Ikbkb, Inhibitor of nuclear factor kappa-B kinase subunit beta in Mus musculus

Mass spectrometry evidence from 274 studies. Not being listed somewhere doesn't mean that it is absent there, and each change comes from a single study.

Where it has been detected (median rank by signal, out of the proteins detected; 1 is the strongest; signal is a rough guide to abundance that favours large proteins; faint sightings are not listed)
blood myeloid cells: rank 260 of 6000 (1 study)
spinal cord macrophages: rank 610 of 8400 (1 study)
Hepa 1-6 cells: rank 610 of 7800 (1 study)
primary neurons: rank 820 of 9200 (1 study)
E0771 cells: rank 850 of 6000 (1 study)
bone marrow monocytes: rank 730 of 4100 (1 study)
activated CD4+ T cells: rank 840 of 4600 (2 studies, 840 to 850)
induced regulatory T cells: rank 760 of 3800 (1 study)
B cells: rank 970 of 6000 (3 studies, 900 to 1500)
spleen T cells: rank 840 of 3300 (1 study)
bone marrow-derived dendritic cells: rank 800 of 2900 (2 studies, 110 to 1500)
Th17 cells: rank 1200 of 6000 (1 study)
naive CD4+ T cells: rank 940 of 3500 (4 studies, 640 to 1800)
spleen B cells: rank 1300 of 5900 (2 studies, 1300 to 1400)
glomeruli: rank 1800 of 9700 (1 study)
naive CD8+ T cells: rank 1300 of 4700 (2 studies, 1100 to 1400)
γδT17 cells: rank 1400 of 6100 (1 study)
embryo head: rank 1700 of 7400 (1 study)
lymph node T cells: rank 1700 of 7000 (1 study)
CD4+ T cells: rank 1600 of 6600 (8 studies, middle half 1300 to 2500)
ML-1 cells: rank 1700 of 7000 (1 study)
activated B cells: rank 1800 of 7800 (2 studies, 1600 to 2100)
Th2 cells: rank 1800 of 7200 (2 studies, 1700 to 1900)
lung neutrophils: rank 1400 of 4000 (2 studies, 620 to 2100)
glomerular endothelial cells: rank 1400 of 4000 (1 study)
subcutaneous adipose tissue: rank 2100 of 8700 (1 study)
LM3 cells: rank 1700 of 5800 (1 study)
visceral adipose tissue: rank 2200 of 8700 (1 study)
peritoneal exudate cells: rank 1600 of 4700 (1 study)
MutuDC cells: rank 1900 of 6400 (1 study)
peritoneal macrophages: rank 1900 of 6800 (1 study)
B16-F10 cells: rank 2000 of 7400 (1 study)
preosteoclasts: rank 1800 of 5600 (1 study)
marginal zone B cells: rank 1700 of 4900 (1 study)
splenic marginal zone B cells: rank 1700 of 4900 (1 study)
AML cells: rank 1800 of 5600 (1 study)
CD8+ T cells: rank 2000 of 6800 (12 studies, middle half 1800 to 2400)
peritoneal mast cells: rank 1700 of 4700 (1 study)
cortical astrocytes: rank 2000 of 6500 (1 study)
blood basophils: rank 1500 of 3700 (1 study)
alveolar macrophages: rank 1600 of 4000 (1 study)
N9 microglia: rank 2100 of 6300 (1 study)
podocytes: rank 1900 of 5500 (2 studies, 1800 to 2000)
T cells: rank 2100 of 6100 (3 studies, 1900 to 3600)
blood progenitor cells: rank 2400 of 8300 (1 study)
bone marrow-derived macrophages: rank 2100 of 6200 (8 studies, middle half 1800 to 2400)
kidney glomerulus: rank 2600 of 8800 (1 study)
bone marrow inflammatory monocytes: rank 2300 of 6700 (1 study)
preMegE bone marrow progenitors: rank 1900 of 4200 (1 study)
RAW264.7 cells (Mus musculus with Streptococcus suis): rank 1500 of 2800 (1 study)
cultured microglia: rank 2500 of 7000 (1 study)
microglia: rank 2400 of 6700 (6 studies, 1400 to 4400)
activated splenocytes: rank 2100 of 5000 (1 study)
bone marrow neutrophils: rank 1900 of 4000 (3 studies, 1600 to 2000)
liver sinusoidal endothelial cells: rank 2400 of 6500 (1 study)
NSC-34 cells: rank 2400 of 6300 (1 study)
embryonic fibroblasts: rank 2500 of 6700 (13 studies, middle half 2100 to 3500)
pancreatic cancer organoids: rank 2200 of 5100 (1 study)
lens fiber cells: rank 1500 of 2300 (1 study)
LLC cells: rank 2300 of 5500 (1 study)
spleen: rank 2600 of 7000 (10 studies, middle half 1400 to 2900)
colon epithelial cells: rank 2500 of 6200 (2 studies, 2000 to 2900)
lung adenocarcinoma cells: rank 2300 of 5500 (1 study)
cytotoxic T cells: rank 2600 of 6600 (5 studies, 2100 to 3200)
bone marrow pro/pre-B cells: rank 2000 of 4200 (1 study)
preCFU-E bone marrow progenitors: rank 2100 of 4400 (1 study)
prefrontal cortex: rank 2500 of 6200 (1 study)
immortalized macrophages: rank 2300 of 4900 (1 study)
Hoxb8-derived macrophages: rank 2300 of 5100 (2 studies, 2200 to 2400)
tenocytes: rank 2600 of 6200 (1 study)
lung: rank 2700 of 6800 (10 studies, middle half 2100 to 3300)
thymus: rank 3000 of 7800 (3 studies, 1400 to 3600)
B16 cells: rank 2500 of 5600 (1 study)
natural killer cells: rank 2300 of 4600 (1 study)
forebrain: rank 2900 of 7600 (1 study)
MH22a cells: rank 2700 of 6300 (1 study)
C2C12 cells: rank 2700 of 6100 (2 studies, 1000 to 4300)
RAW264.7 cells: rank 2500 of 5300 (3 studies, 2200 to 3000)
bEnd.3 cells: rank 2600 of 5600 (1 study)
cortical neurons: rank 2700 of 6000 (3 studies, 2400 to 2700)
Ba/F3 cells: rank 2600 of 5300 (2 studies)
bone marrow: rank 3100 of 7600 (2 studies, 2600 to 3600)
retina: rank 2800 of 5900 (2 studies, 2800 to 2900)
brown adipose tissue: rank 3300 of 7900 (1 study)
lung fibroblasts: rank 3100 of 7100 (1 study)
synovial fluid cells: rank 2100 of 3100 (1 study)
primary myoblasts: rank 2900 of 6000 (1 study)
diaphragm: rank 3000 of 6100 (1 study)
splenic red pulp macrophages: rank 3000 of 6400 (1 study)
J774A.1 cells: rank 2900 of 5900 (1 study)
glomerulus: rank 2700 of 5100 (4 studies, 2200 to 3600)
gonadal white adipocytes: rank 3400 of 7600 (1 study)
reprogrammed hepatocytes: rank 2400 of 3800 (1 study)
immortalized bone marrow-derived macrophages: rank 2800 of 5400 (2 studies, 2500 to 3100)
IMG microglial cells: rank 3400 of 7700 (2 studies, 3000 to 3900)
fibroblasts: rank 3100 of 6400 (2 studies, 3100 to 3200)
macrophages: rank 2900 of 5500 (2 studies, 2700 to 3200)
heart left ventricle: rank 2900 of 5100 (1 study)
gastric epithelial cells: rank 2700 of 4400 (1 study)
NIH-3T3 cells: rank 3100 of 5700 (5 studies, 1600 to 4200)
calvarial osteoblasts: rank 2900 of 4800 (1 study)
NCU10K cells: rank 2500 of 3600 (1 study)
kidney medullary cells: rank 2700 of 4200 (1 study)
mast cells: rank 3400 of 6600 (1 study)
embryonic stem cells: rank 3400 of 6400 (3 studies, 2900 to 4900)
distal colon: rank 3200 of 6000 (1 study)
T-cell blasts: rank 2700 of 4100 (1 study)
ileum: rank 3300 of 6100 (1 study)
mIMCD3 cells: rank 3100 of 5400 (1 study)
brain: rank 3700 of 7400 (9 studies, middle half 3400 to 3800)
BMA3.1A7 cells: rank 3200 of 5500 (1 study)
colon: rank 3900 of 8200 (4 studies, 1100 to 6000)
kidney: rank 3500 of 6700 (9 studies, middle half 3300 to 4000)
proximal colon: rank 3400 of 5900 (1 study)
AML12 cells: rank 3300 of 5800 (2 studies, 2600 to 4100)
subcutaneous white adipose tissue: rank 3400 of 6100 (3 studies, 3100 to 4100)
liver: rank 3400 of 6000 (33 studies, middle half 2500 to 3900)
neocortex: rank 3200 of 5100 (1 study)
cortical neurons (Mus musculus with West Nile virus): rank 3100 of 4800 (1 study)
lung tumor: rank 3300 of 5500 (1 study)
nucleus pulposus: rank 2900 of 4300 (1 study)
BV-2 cells: rank 3500 of 6200 (3 studies, 3300 to 3600)
spinal cord stem cell cultures: rank 3100 of 4900 (1 study)
embryonic cerebral cortex: rank 3300 of 5300 (1 study)
striatum: rank 4000 of 7700 (2 studies, 3700 to 4400)
forearm bone: rank 3700 of 6400 (1 study)
iKras PDAC cells: rank 3300 of 5100 (1 study)
heart: rank 3600 of 6200 (4 studies, 3300 to 3900)
hippocampus: rank 3800 of 6700 (7 studies, 2000 to 5000)
thalamus: rank 4400 of 8800 (1 study)
pelvis: rank 3700 of 6100 (1 study)
femur: rank 3700 of 6200 (1 study)
stomach: rank 4100 of 7700 (3 studies, 4000 to 5000)
liver-recruited macrophages: rank 3200 of 4600 (1 study)
intestine: rank 4200 of 7800 (2 studies, 3100 to 5200)
kidney tubules: rank 3700 of 6100 (2 studies, 3500 to 4000)
pericytes: rank 3400 of 5000 (1 study)
pancreatic islets: rank 4500 of 8500 (2 studies, 3700 to 5200)
head: rank 3700 of 5800 (1 study)
cerebral cortex: rank 4000 of 6600 (3 studies, 3200 to 4400)
somites: rank 4300 of 7500 (1 study)
hematopoietic progenitor cells: rank 4000 of 6600 (1 study)
thoracic aorta: rank 4400 of 7900 (1 study)
testis: rank 4900 of 9600 (2 studies, 4000 to 5700)
hepatocytes: rank 4400 of 7700 (2 studies, 3700 to 5100)
paw skin: rank 4200 of 6900 (2 studies, 4000 to 4400)
brain endothelial cells: rank 4300 of 7200 (1 study)
small cell lung cancer cells: rank 3900 of 5700 (1 study)
anterior presomitic mesoderm: rank 4500 of 7500 (1 study)
hepatoma cells: rank 4900 of 8600 (1 study)
hippocampal neurons: rank 4600 of 7300 (2 studies, 4500 to 4600)
cardiac outflow tract: rank 4200 of 6200 (1 study)
sciatic nerve: rank 4500 of 7100 (2 studies, 4300 to 4800)
large intestine: rank 4600 of 7300 (1 study)
posterior presomitic mesoderm: rank 4700 of 7400 (1 study)
pancreas: rank 4900 of 7900 (1 study)
spermatocytes: rank 4800 of 7000 (1 study)

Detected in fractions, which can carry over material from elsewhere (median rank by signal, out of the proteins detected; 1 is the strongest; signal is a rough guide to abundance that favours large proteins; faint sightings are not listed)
brain endothelial cells, extracellular vesicles: rank 980 of 4900 (1 study)
bone marrow, cytoplasm: rank 1200 of 7300 (1 study)
lung, extracellular vesicles: rank 910 of 3600 (1 study)

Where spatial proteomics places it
cytoplasm: liver

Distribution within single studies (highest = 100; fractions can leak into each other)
glomerular endothelial cells 100, podocytes 44, mesangial cells 18
spleen 100, thymus 45
cultured microglia 100, BV-2 cells 57, microglia 34
spleen 100, bone marrow 95, lung 74, stomach 54, down to kidney 33
dorsal spinal cord 100, paw skin 54, sciatic nerve 49, dorsal root ganglion 29

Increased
120 h vs 0 h — mouse embryonic stem cell-derived gastruloids — quantified only in 120 h (n=3)
hepatocyte-specific Atg7 knockout vs control — cytoplasmic fraction of livers from 3-month-old C57BL/6 mice — 2.2x
Bothrops jararaca venom (3 h) vs saline — lung of mice — 4.2x (n=6)
tirapazamine-resistant subline (kept in 5 µM tirapazamine) vs parental line — mouse MH22a hepatoma cells — 1.3x (n=3)
beta-cell Vps41 knockout vs floxed control — pancreatic islets of female mice — 1.7x (n=3)
4 weeks vs 1 week of age — spleen of C57BL/6J mice — 1.8x (n=10)

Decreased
LPS + IL-4 stimulation vs naive — primary B cells from mouse lymph nodes, activated in culture — 2.3x (n=3)
activated vs naive — primary B cells from mouse lymph nodes — 2.2x (n=3)
LPS and IL-4 (24 h) vs naive — CD19+ B cells sorted from lymph nodes of adult C57BL/6 mice — 1.6x (n=3)
anti-CD40 + IL-4 (40 h) vs naive — B cells purified from lymph nodes of adult C57BL/6 mice — 2.1x (n=3)
anti-IgM (40 h) vs naive — B cells purified from lymph nodes of adult C57BL/6 mice — 2.1x (n=3)
anti-IgM + anti-CD40 (40 h) vs naive — B cells purified from lymph nodes of adult C57BL/6 mice — 2.5x (n=3)
anti-IgM + anti-CD40 + IL-4 (40 h) vs naive — B cells purified from lymph nodes of adult C57BL/6 mice — 2.5x (n=3)
anti-IgM + IL-4 (40 h) vs naive — B cells purified from lymph nodes of adult C57BL/6 mice — 2.4x (n=3)
CD3/CD28 stimulation for 48 h vs not stimulated, Foxk1 knockout — CD8+ T cells from wild-type mice — 2.1x (n=4)
wild-type C. rodentium-attached cells (6 dpi) vs uninfected — EpCAM+ colonic epithelial cells sorted from distal colon of C57BL/6 mice — 1.5x (n=3)
CRM12 C. rodentium-attached cells (6 dpi) vs uninfected — EpCAM+ colonic epithelial cells sorted from distal colon of C57BL/6 mice — 1.4x (n=3)
postnatal day 5 vs day 2 — oocytes isolated from mouse ovaries — 1.6x (n=6)
round spermatids vs late diplotene spermatocytes — sorted male germ cells from mouse testis — 1.6x (n=3)

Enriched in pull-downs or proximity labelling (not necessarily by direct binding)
Anxa1-Cre APEX2 pull-down vs Cre-negative control, Lrrk2 G2019S vehicle — streptavidin pull-downs of APEX2-biotinylated proteins from the substantia nigra pars compacta of adult mice with Anxa1-Cre-targeted dopamine neurons — quantified only in G2019S vehicle (n=3)

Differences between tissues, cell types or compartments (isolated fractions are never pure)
MoVes vs large EVs — extracellular vesicles from mouse 4T1 breast cancer cells — 4.3x lower (n=3)
CD11b-high vs CD11b-low precursors, both from control mice — Mus musculus bone marrow monocytes — 1.5x higher (n=4)
dorsal spinal cord vs dorsal root ganglia — Mus musculus — 3.4x higher (n=6)
mesangial cells vs endothelial cells — Mus musculus — 5.2x lower (n=5)
podocytes vs endothelial cells — Mus musculus — 2.2x lower (n=5)
TIS vs parental cell lysate — Mus musculus T-cell blasts — 6.6x higher (n=3)
thymus vs spleen — Mus musculus — 2.5x lower (n=3)

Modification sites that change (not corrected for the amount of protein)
S672 phosphorylation (O88351): dexamethasone vs untreated, both insulin-stimulated — mouse 3T3-L1 adipocytes differentiated in culture — 2.1x lower (n=4)
S672 phosphorylation (O88351): dexamethasone vs untreated, both unstimulated — mouse 3T3-L1 adipocytes differentiated in culture — 1.5x lower (n=4)
S672 phosphorylation (O88351): JAK2 V617F vs wild-type JAK2, both untreated — mouse Ba/F3 pro-B cells expressing JAK2 — 1.7x higher (n=4)